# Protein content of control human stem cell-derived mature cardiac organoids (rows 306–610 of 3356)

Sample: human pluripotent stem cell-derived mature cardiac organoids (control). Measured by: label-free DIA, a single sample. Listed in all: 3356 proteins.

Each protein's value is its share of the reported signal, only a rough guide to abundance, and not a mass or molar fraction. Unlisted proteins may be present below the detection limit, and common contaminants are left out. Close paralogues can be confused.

Large ribosomal subunit protein uL3 (RPL3) [P39023] | 0.052%
Lamin-B1 (LMNB1) [P20700] | 0.052%
Ras-related protein Ral-A (RALA) [P11233] | 0.052%
ATP synthase F(0) complex subunit k, mitochondrial (ATP5MK) [Q96IX5] | 0.052%
3-hydroxyacyl-CoA dehydrogenase type-2 (HSD17B10) [Q99714] | 0.052%
Dihydropteridine reductase (QDPR) [P09417] | 0.052%
Large ribosomal subunit protein eL8 (RPL7A) [P62424] | 0.052%
Serine/arginine-rich splicing factor 3 (SRSF3) [P84103] | 0.051%
Catenin alpha-1 (CTNNA1) [P35221] | 0.051%
Apolipoprotein E (APOE) [P02649] | 0.051%
Small ribosomal subunit protein eS4, X isoform (RPS4X) [P62701] | 0.051%
Succinate--CoA ligase [ADP/GDP-forming] subunit alpha, mitochondrial (SUCLG1) [P53597] | 0.05%
Acidic leucine-rich nuclear phosphoprotein 32 family member B (ANP32B) [Q92688] | 0.05%
Glycogenin-1 (GYG1) [P46976] | 0.05%
T-complex protein 1 subunit eta (CCT7) [Q99832] | 0.05%
Elongation factor 2 (EEF2) [P13639] | 0.05%
Myosin-10 (MYH10) [P35580] | 0.05%
Cadherin-2 (CDH2) [P19022] | 0.049%
Small ribosomal subunit protein RACK1 (RACK1) [P63244] | 0.049%
Probable serine carboxypeptidase CPVL (CPVL) [Q9H3G5] | 0.049%
Glucose-6-phosphate isomerase (GPI) [P06744] | 0.049%
Endoplasmic reticulum-Golgi intermediate compartment protein 3 (ERGIC3) [Q9Y282] | 0.049%
Electrogenic aspartate/glutamate antiporter SLC25A12, mitochondrial (SLC25A12) [O75746] | 0.048%
Xin actin-binding repeat-containing protein 1 (XIRP1) [Q702N8] | 0.048%
Acetyl-CoA acetyltransferase, mitochondrial (ACAT1) [P24752] | 0.048%
ATP-dependent RNA helicase DHX15 (DHX15) [O43143] | 0.047%
Clathrin heavy chain 1 (CLTC) [Q00610] | 0.047%
Actin-related protein 2 (ACTR2) [P61160] | 0.047%
Serine/threonine-protein phosphatase PGAM5, mitochondrial (PGAM5) [Q96HS1] | 0.047%
Small ribosomal subunit protein uS8 (RPS15A) [P62244] | 0.047%
Eukaryotic initiation factor 4A-I (EIF4A1) [P60842] | 0.047%
ATP-dependent RNA helicase A (DHX9) [Q08211] | 0.047%
Ezrin (EZR) [P15311] | 0.047%
Hydroxyacyl-coenzyme A dehydrogenase, mitochondrial (HADH) [Q16836] | 0.047%
Signal recognition particle 14 kDa protein (SRP14) [P37108] | 0.047%
Interleukin enhancer-binding factor 3 (ILF3) [Q12906] | 0.047%
Cytochrome b-c1 complex subunit 9 (UQCR10) [Q9UDW1] | 0.047%
Cytochrome b-c1 complex subunit 7 (UQCRB) [P14927] | 0.046%
Small ribosomal subunit protein eS10 (RPS10) [P46783] | 0.046%
ATP synthase F(1) complex subunit epsilon, mitochondrial (ATP5F1E/ATP5F1EP2) [P56381] | 0.046%
Delta-1-pyrroline-5-carboxylate dehydrogenase, mitochondrial (ALDH4A1) [P30038] | 0.046%
Dolichyl-diphosphooligosaccharide--protein glycosyltransferase subunit 1 (RPN1) [P04843] | 0.046%
GTP:AMP phosphotransferase AK3, mitochondrial (AK3) [Q9UIJ7] | 0.046%
Plectin (PLEC) [Q15149] | 0.046%
Small ribosomal subunit protein uS10 (RPS20) [P60866] | 0.045%
Glutathione S-transferase P (GSTP1) [P09211] | 0.045%
Large ribosomal subunit protein eL31 (RPL31) [P62899] | 0.045%
Phosphoglucomutase-like protein 5 (PGM5) [Q15124] | 0.045%
Small ribosomal subunit protein eS12 (RPS12) [P25398] | 0.045%
Large ribosomal subunit protein eL19 (RPL19) [P84098] | 0.045%
GTP-binding nuclear protein Ran (RAN) [P62826] | 0.045%
Vesicle-associated membrane protein-associated protein A (VAPA) [Q9P0L0] | 0.045%
Large ribosomal subunit protein uL5 (RPL11) [P62913] | 0.045%
Isocitrate dehydrogenase [NAD] subunit beta, mitochondrial (IDH3B) [O43837] | 0.045%
Protein disulfide-isomerase (P4HB) [P07237] | 0.045%
Neuroblast differentiation-associated protein AHNAK (AHNAK) [Q09666] | 0.045%
Dynamin-2 (DNM2) [P50570] | 0.045%
T-complex protein 1 subunit theta (CCT8) [P50990] | 0.044%
Serine/arginine-rich splicing factor 1 (SRSF1) [Q07955] | 0.044%
Protein S100-A6 (S100A6) [P06703] | 0.044%
Vesicular integral-membrane protein VIP36 (LMAN2) [Q12907] | 0.044%
High mobility group protein HMG-I/HMG-Y (HMGA1) [P17096] | 0.043%
SAFB-like transcription modulator (SLTM) [Q9NWH9] | 0.043%
Large ribosomal subunit protein uL22 (RPL17) [P18621] | 0.043%
Small ribosomal subunit protein uS12 (RPS23) [P62266] | 0.043%
Filamin-A (FLNA) [P21333] | 0.043%
Very long-chain specific acyl-CoA dehydrogenase, mitochondrial (ACADVL) [P49748] | 0.043%
Large ribosomal subunit protein eL20 (RPL18A) [Q02543] | 0.043%
Medium-chain specific acyl-CoA dehydrogenase, mitochondrial (ACADM) [P11310] | 0.043%
NADH dehydrogenase [ubiquinone] 1 alpha subcomplex subunit 6 (NDUFA6) [P56556] | 0.042%
Clusterin (CLU) [P10909] | 0.042%
Cytoskeleton-associated protein 4 (CKAP4) [Q07065] | 0.042%
Non-POU domain-containing octamer-binding protein (NONO) [Q15233] | 0.042%
NADH-ubiquinone oxidoreductase 75 kDa subunit, mitochondrial (NDUFS1) [P28331] | 0.042%
Large ribosomal subunit protein eL22 (RPL22) [P35268] | 0.042%
YLP motif-containing protein 1 (YLPM1) [P49750] | 0.042%
Glutamate dehydrogenase 1, mitochondrial (GLUD1) [P00367] | 0.041%
Nucleosome assembly protein 1-like 4 (NAP1L4) [Q99733] | 0.041%
Myomesin-1 (MYOM1) [P52179] | 0.041%
Small ribosomal subunit protein uS5 (RPS2) [P15880] | 0.041%
Beta-enolase (ENO3) [P13929] | 0.041%
NADH dehydrogenase [ubiquinone] flavoprotein 1, mitochondrial (NDUFV1) [P49821] | 0.041%
Succinate dehydrogenase [ubiquinone] iron-sulfur subunit, mitochondrial (SDHB) [P21912] | 0.04%
THO complex subunit 4 (ALYREF) [Q86V81] | 0.04%
Septin-9 (SEPTIN9) [Q9UHD8] | 0.04%
Ferritin heavy chain (FTH1) [P02794] | 0.04%
MICOS complex subunit MIC19 (CHCHD3) [Q9NX63] | 0.04%
Mitochondrial carrier homolog 2 (MTCH2) [Q9Y6C9] | 0.04%
ATP synthase peripheral stalk subunit F6, mitochondrial (ATP5PF) [P18859] | 0.04%
Peroxiredoxin-6 (PRDX6) [P30041] | 0.04%
High mobility group protein B1 (HMGB1) [P09429] | 0.04%
Probable ATP-dependent RNA helicase DDX17 (DDX17) [Q92841] | 0.039%
Acidic leucine-rich nuclear phosphoprotein 32 family member A (ANP32A) [P39687] | 0.039%
Small ribosomal subunit protein eS7 (RPS7) [P62081] | 0.039%
Mitochondrial inner membrane m-AAA protease component AFG3L2 (AFG3L2) [Q9Y4W6] | 0.039%
Large ribosomal subunit protein eL15 (RPL15) [P61313] | 0.039%
Catalase (CAT) [P04040] | 0.039%
DNA-dependent protein kinase catalytic subunit (PRKDC) [P78527] | 0.039%
Serine/threonine-protein phosphatase 2A 65 kDa regulatory subunit A alpha isoform (PPP2R1A) [P30153] | 0.039%
Cysteine desulfurase (NFS1) [Q9Y697] | 0.038%
Large ribosomal subunit protein uL1 (RPL10A) [P62906] | 0.038%
NADH dehydrogenase [ubiquinone] iron-sulfur protein 8, mitochondrial (NDUFS8) [O00217] | 0.038%
rRNA 2'-O-methyltransferase fibrillarin (FBL) [P22087] | 0.038%
NADH-cytochrome b5 reductase 1 (CYB5R1) [Q9UHQ9] | 0.038%
Integrin beta-1 (ITGB1) [P05556] | 0.038%
Heterogeneous nuclear ribonucleoprotein D-like (HNRNPDL) [O14979] | 0.038%
Flotillin-2 (FLOT2) [Q14254] | 0.038%
Sarcoplasmic reticulum histidine-rich calcium-binding protein (HRC) [P23327] | 0.038%
Large ribosomal subunit protein uL2 (RPL8) [P62917] | 0.038%
2-oxoglutarate dehydrogenase complex component E1 (OGDH) [Q02218] | 0.037%
Peptidyl-prolyl cis-trans isomerase F, mitochondrial (PPIF) [P30405] | 0.037%
Succinyl-CoA:3-ketoacid coenzyme A transferase 1, mitochondrial (OXCT1) [P55809] | 0.037%
Neural cell adhesion molecule 1 (NCAM1) [P13591] | 0.037%
Guanine nucleotide-binding protein G(i) subunit alpha-2 (GNAI2) [P04899] | 0.037%
CDGSH iron-sulfur domain-containing protein 2 (CISD2) [Q8N5K1] | 0.037%
Poly [ADP-ribose] polymerase 1 (PARP1) [P09874] | 0.037%
Alpha-actinin-1 (ACTN1) [P12814] | 0.037%
High mobility group protein B2 (HMGB2) [P26583] | 0.037%
Laminin subunit alpha-5 (LAMA5) [O15230] | 0.037%
NADH dehydrogenase [ubiquinone] 1 alpha subcomplex subunit 9, mitochondrial (NDUFA9) [Q16795] | 0.036%
Leucine-rich PPR motif-containing protein, mitochondrial (LRPPRC) [P42704] | 0.036%
ELAV-like protein 1 (ELAVL1) [Q15717] | 0.036%
Vinculin (VCL) [P18206] | 0.036%
Pre-mRNA-processing factor 19 (PRPF19) [Q9UMS4] | 0.036%
Adenosylhomocysteinase (AHCY) [P23526] | 0.036%
Ras-related protein Rab-2A (RAB2A) [P61019] | 0.036%
Calmodulin-1 (CALM1/CALM2/CALM3) [P0DP23] | 0.036%
Solute carrier family 2, facilitated glucose transporter member 1 (SLC2A1) [P11166] | 0.036%
Small ribosomal subunit protein mS29 (DAP3) [P51398] | 0.035%
Large ribosomal subunit protein uL16 (RPL10) [P27635] | 0.035%
Cytochrome c oxidase subunit 7A1, mitochondrial (COX7A1) [P24310] | 0.035%
Small ribosomal subunit protein eS19 (RPS19) [P39019] | 0.035%
Aldehyde dehydrogenase, mitochondrial (ALDH2) [P05091] | 0.035%
Ras-related protein Rab-7a (RAB7A) [P51149] | 0.035%
Small ribosomal subunit protein eS27 (RPS27) [P42677] | 0.035%
RNA-binding protein 25 (RBM25) [P49756] | 0.035%
Cytochrome c oxidase copper chaperone (COX17) [Q14061] | 0.035%
Large ribosomal subunit protein eL34 (RPL34) [P49207] | 0.035%
Serine/arginine-rich splicing factor 6 (SRSF6) [Q13247] | 0.035%
RNA-binding protein EWS (EWSR1) [Q01844] | 0.035%
Large ribosomal subunit protein eL24 (RPL24) [P83731] | 0.035%
Ubiquitin-like modifier-activating enzyme 1 (UBA1) [P22314] | 0.035%
Nucleoside diphosphate kinase A (NME1) [P15531] | 0.035%
Sideroflexin-1 (SFXN1) [Q9H9B4] | 0.035%
Stimulator of interferon genes protein (STING1) [Q86WV6] | 0.035%
Protein S100-A13 (S100A13) [Q99584] | 0.035%
Small ribosomal subunit protein uS17 (RPS11) [P62280] | 0.035%
Superoxide dismutase [Cu-Zn] (SOD1) [P00441] | 0.035%
cAMP-dependent protein kinase type II-alpha regulatory subunit (PRKAR2A) [P13861] | 0.034%
Elongation factor 1-delta (EEF1D) [P29692] | 0.034%
Large ribosomal subunit protein uL18 (RPL5) [P46777] | 0.034%
T-complex protein 1 subunit zeta (CCT6A) [P40227] | 0.034%
UTP--glucose-1-phosphate uridylyltransferase (UGP2) [Q16851] | 0.034%
Proteasome subunit alpha type-7 (PSMA7) [O14818] | 0.034%
Heat shock protein beta-2 (HSPB2) [Q16082] | 0.034%
Eukaryotic translation initiation factor 3 subunit E (EIF3E) [P60228] | 0.034%
Lumican (LUM) [P51884] | 0.034%
Nesprin-2 (SYNE2) [Q8WXH0] | 0.034%
SWI/SNF-related matrix-associated actin-dependent regulator of chromatin subfamily D member 3 (SMARCD3) [Q6STE5] | 0.034%
Desmoplakin (DSP) [P15924] | 0.034%
Large ribosomal subunit protein eL27 (RPL27) [P61353] | 0.034%
Importin subunit beta-1 (KPNB1) [Q14974] | 0.034%
Nucleoside diphosphate kinase B (NME2) [P22392] | 0.034%
Succinate dehydrogenase [ubiquinone] flavoprotein subunit, mitochondrial (SDHA) [P31040] | 0.033%
6-phosphogluconate dehydrogenase, decarboxylating (PGD) [P52209] | 0.033%
Small nuclear ribonucleoprotein Sm D3 (SNRPD3) [P62318] | 0.033%
Signal recognition particle 9 kDa protein (SRP9) [P49458] | 0.033%
Thioredoxin (TXN) [P10599] | 0.033%
Glycogen phosphorylase, muscle form (PYGM) [P11217] | 0.033%
3-ketoacyl-CoA thiolase, mitochondrial (ACAA2) [P42765] | 0.033%
Fibronectin (FN1) [P02751] | 0.033%
Caveolin-1 (CAV1) [Q03135] | 0.033%
Cytochrome b-c1 complex subunit 8 (UQCRQ) [O14949] | 0.033%
PDZ and LIM domain protein 3 (PDLIM3) [Q53GG5] | 0.033%
Aspartate aminotransferase, cytoplasmic (GOT1) [P17174] | 0.033%
Cold-inducible RNA-binding protein (CIRBP) [Q14011] | 0.033%
Enoyl-CoA hydratase, mitochondrial (ECHS1) [P30084] | 0.032%
Adenylyl cyclase-associated protein 2 (CAP2) [P40123] | 0.032%
Cathepsin B (CTSB) [P07858] | 0.032%
Calumenin (CALU) [O43852] | 0.032%
RNA-binding protein FUS (FUS) [P35637] | 0.032%
Barrier-to-autointegration factor (BANF1) [O75531] | 0.032%
Serine/arginine-rich splicing factor 2 (SRSF2) [Q01130] | 0.032%
Lamina-associated polypeptide 2, isoform alpha (TMPO) [P42166] | 0.032%
Activated RNA polymerase II transcriptional coactivator p15 (SUB1) [P53999] | 0.032%
Argininosuccinate lyase (ASL) [P04424] | 0.032%
Single-stranded DNA-binding protein, mitochondrial (SSBP1) [Q04837] | 0.032%
Synaptic vesicle membrane protein VAT-1 homolog (VAT1) [Q99536] | 0.032%
Long-chain fatty acid transport protein 6 (SLC27A6) [Q9Y2P4] | 0.032%
Transformer-2 protein homolog beta (TRA2B) [P62995] | 0.032%
NADH dehydrogenase [ubiquinone] 1 alpha subcomplex subunit 5 (NDUFA5) [Q16718] | 0.031%
Plakophilin-2 (PKP2) [Q99959] | 0.031%
4-trimethylaminobutyraldehyde dehydrogenase (ALDH9A1) [P49189] | 0.031%
Insulin-like growth factor 2 mRNA-binding protein 3 (IGF2BP3) [O00425] | 0.031%
Sushi repeat-containing protein SRPX (SRPX) [P78539] | 0.031%
Plasma membrane calcium-transporting ATPase 4 (ATP2B4) [P23634] | 0.031%
Proliferation-associated protein 2G4 (PA2G4) [Q9UQ80] | 0.031%
Mesencephalic astrocyte-derived neurotrophic factor (MANF) [P55145] | 0.031%
RNA-binding protein Raly (RALY) [Q9UKM9] | 0.031%
Septin-2 (SEPTIN2) [Q15019] | 0.031%
Neutral alpha-glucosidase AB (GANAB) [Q14697] | 0.031%
Sarcolemmal membrane-associated protein (SLMAP) [Q14BN4] | 0.03%
Isovaleryl-CoA dehydrogenase, mitochondrial (IVD) [P26440] | 0.03%
Basal cell adhesion molecule (BCAM) [P50895] | 0.03%
Annexin A11 (ANXA11) [P50995] | 0.03%
Calpain small subunit 1 (CAPNS1) [P04632] | 0.03%
Adenylate kinase 2, mitochondrial (AK2) [P54819] | 0.03%
Dolichyl-diphosphooligosaccharide--protein glycosyltransferase 48 kDa subunit (DDOST) [P39656] | 0.03%
Serine/threonine-protein phosphatase 2A catalytic subunit beta isoform (PPP2CB) [P62714] | 0.03%
Large ribosomal subunit protein eL36 (RPL36) [Q9Y3U8] | 0.03%
Tripartite motif-containing protein 55 (TRIM55) [Q9BYV6] | 0.03%
Membrane-associated progesterone receptor component 2 (PGRMC2) [O15173] | 0.03%
NADH dehydrogenase [ubiquinone] iron-sulfur protein 7, mitochondrial (NDUFS7) [O75251] | 0.03%
Small ribosomal subunit protein eS24 (RPS24) [P62847] | 0.03%
Glucosidase 2 subunit beta (PRKCSH) [P14314] | 0.03%
Glypican-1 (GPC1) [P35052] | 0.03%
Myosin regulatory light chain 12B (MYL12B/MYL12A) [O14950] | 0.03%
[Pyruvate dehydrogenase (acetyl-transferring)] kinase isozyme 2, mitochondrial (PDK2) [Q15119] | 0.029%
NADH dehydrogenase [ubiquinone] 1 beta subcomplex subunit 1 (NDUFB1) [O75438] | 0.029%
Succinate--CoA ligase [ADP-forming] subunit beta, mitochondrial (SUCLA2) [Q9P2R7] | 0.029%
ATPase inhibitor, mitochondrial (ATP5IF1) [Q9UII2] | 0.029%
Y-box-binding protein 1 (YBX1) [P67809] | 0.029%
T-complex protein 1 subunit alpha (TCP1) [P17987] | 0.029%
Copine-3 (CPNE3) [O75131] | 0.029%
C->U-editing enzyme APOBEC-2 (APOBEC2) [Q9Y235] | 0.029%
NADH dehydrogenase [ubiquinone] 1 beta subcomplex subunit 4 (NDUFB4) [O95168] | 0.029%
Heat shock-related 70 kDa protein 2 (HSPA2) [P54652] | 0.029%
Mitochondrial fission process protein 1 (MTFP1) [Q9UDX5] | 0.029%
ATP synthase F(0) complex subunit j, mitochondrial (ATP5MJ) [P56378] | 0.029%
Heterogeneous nuclear ribonucleoprotein U-like protein 2 (HNRNPUL2) [Q1KMD3] | 0.029%
Sorting and assembly machinery component 50 homolog (SAMM50) [Q9Y512] | 0.029%
F-actin-capping protein subunit alpha-2 (CAPZA2) [P47755] | 0.029%
Alpha-aminoadipic semialdehyde synthase, mitochondrial (AASS) [Q9UDR5] | 0.029%
SRA stem-loop-interacting RNA-binding protein, mitochondrial (SLIRP) [Q9GZT3] | 0.029%
Leucine--tRNA ligase, cytoplasmic (LARS1) [Q9P2J5] | 0.028%
Ras-related protein Rap-1A (RAP1A) [P62834] | 0.028%
Destrin (DSTN) [P60981] | 0.028%
Ras-related protein Rab-11B (RAB11B) [Q15907] | 0.028%
116 kDa U5 small nuclear ribonucleoprotein component (EFTUD2) [Q15029] | 0.028%
E3 ubiquitin-protein ligase UBR4 (UBR4) [Q5T4S7] | 0.028%
Chloride intracellular channel protein 1 (CLIC1) [O00299] | 0.028%
NADH dehydrogenase [ubiquinone] 1 alpha subcomplex subunit 11 (NDUFA11) [Q86Y39] | 0.028%
Serine/threonine-protein phosphatase PP1-beta catalytic subunit (PPP1CB) [P62140] | 0.028%
cAMP-dependent protein kinase type I-alpha regulatory subunit (PRKAR1A) [P10644] | 0.028%
Heterogeneous nuclear ribonucleoprotein Q (SYNCRIP) [O60506] | 0.028%
Cell division control protein 42 homolog (CDC42) [P60953] | 0.028%
Transforming protein RhoA (RHOA) [P61586] | 0.028%
Large ribosomal subunit protein uL6 (RPL9) [P32969] | 0.028%
ATP-dependent 6-phosphofructokinase, muscle type (PFKM) [P08237] | 0.028%
F-actin-capping protein subunit beta (CAPZB) [P47756] | 0.028%
Band 4.1-like protein 3 (EPB41L3) [Q9Y2J2] | 0.028%
Catenin beta-1 (CTNNB1) [P35222] | 0.028%
Far upstream element-binding protein 2 (KHSRP) [Q92945] | 0.028%
Ankyrin-3 (ANK3) [Q12955] | 0.027%
26S proteasome non-ATPase regulatory subunit 11 (PSMD11) [O00231] | 0.027%
CD151 antigen (CD151) [P48509] | 0.027%
Protein NipSnap homolog 1 (NIPSNAP1) [Q9BPW8] | 0.027%
Eukaryotic translation initiation factor 3 subunit K (EIF3K) [Q9UBQ5] | 0.027%
Small nuclear ribonucleoprotein Sm D2 (SNRPD2) [P62316] | 0.027%
Popeye domain-containing protein 2 (POPDC2) [Q9HBU9] | 0.027%
Signal recognition particle subunit SRP72 (SRP72) [O76094] | 0.027%
Large ribosomal subunit protein uL13 (RPL13A) [P40429] | 0.027%
High mobility group protein HMGI-C (HMGA2) [P52926] | 0.027%
Large ribosomal subunit protein eL43 (RPL37A) [P61513] | 0.027%
Small nuclear ribonucleoprotein-associated proteins B and B' (SNRPB/SNRPN) [P14678] | 0.027%
Peroxiredoxin-like 2A (PRXL2A) [Q9BRX8] | 0.027%
Collagen alpha-1(XIV) chain (COL14A1) [Q05707] | 0.027%
Ribonuclease inhibitor (RNH1) [P13489] | 0.027%
Toll-interacting protein (TOLLIP) [Q9H0E2] | 0.027%
ADP-ribosylation factor 5 (ARF5) [P84085] | 0.027%
cAMP-dependent protein kinase catalytic subunit alpha (PRKACA) [P17612] | 0.027%
Caprin-1 (CAPRIN1) [Q14444] | 0.026%
Polyadenylate-binding protein 4 (PABPC4) [Q13310] | 0.026%
Aldehyde dehydrogenase family 3 member A2 (ALDH3A2) [P51648] | 0.026%
Mitochondrial Rho GTPase 2 (RHOT2) [Q8IXI1] | 0.026%
Phosphatidylethanolamine-binding protein 1 (PEBP1) [P30086] | 0.026%
[Pyruvate dehydrogenase (acetyl-transferring)] kinase isozyme 1, mitochondrial (PDK1) [Q15118] | 0.026%
4-aminobutyrate aminotransferase, mitochondrial (ABAT) [P80404] | 0.026%
Large ribosomal subunit protein eL33 (RPL35A) [P18077] | 0.026%
Alpha-aminoadipic semialdehyde dehydrogenase (ALDH7A1) [P49419] | 0.026%
Membrane-associated progesterone receptor component 1 (PGRMC1) [O00264] | 0.025%
Talin-2 (TLN2) [Q9Y4G6] | 0.025%
Nucleolar protein 56 (NOP56) [O00567] | 0.025%
Short-chain specific acyl-CoA dehydrogenase, mitochondrial (ACADS) [P16219] | 0.025%
NADH dehydrogenase [ubiquinone] 1 beta subcomplex subunit 10 (NDUFB10) [O96000] | 0.025%
NADH dehydrogenase [ubiquinone] 1 beta subcomplex subunit 11, mitochondrial (NDUFB11) [Q9NX14] | 0.025%
Protein S100-A4 (S100A4) [P26447] | 0.025%
Tropomodulin-1 (TMOD1) [P28289] | 0.025%
WD repeat-containing protein 1 (WDR1) [O75083] | 0.025%
Long-chain-fatty-acid--CoA ligase 1 (ACSL1) [P33121] | 0.025%
KH domain-containing, RNA-binding, signal transduction-associated protein 1 (KHDRBS1) [Q07666] | 0.025%
Tropomyosin beta chain (TPM2) [P07951] | 0.025%
Cytoplasmic dynein 1 heavy chain 1 (DYNC1H1) [Q14204] | 0.025%
Rho-related GTP-binding protein RhoC (RHOC) [P08134] | 0.025%
Histone-lysine N-methyltransferase SMYD1 (SMYD1) [Q8NB12] | 0.025%
Large ribosomal subunit protein eL32 (RPL32) [P62910] | 0.025%
Aldo-keto reductase family 1 member B1 (AKR1B1) [P15121] | 0.025%
Annexin A4 (ANXA4) [P09525] | 0.025%
Ras-related protein Rab-10 (RAB10) [P61026] | 0.025%
Acid ceramidase (ASAH1) [Q13510] | 0.025%
Heterochromatin protein 1-binding protein 3 (HP1BP3) [Q5SSJ5] | 0.024%
26S proteasome regulatory subunit 10B (PSMC6) [P62333] | 0.024%
Acyl-coenzyme A thioesterase 13 (ACOT13) [Q9NPJ3] | 0.024%
Polyadenylate-binding protein 1 (PABPC1) [P11940] | 0.024%
Mitochondrial import inner membrane translocase subunit Tim13 (TIMM13) [Q9Y5L4] | 0.024%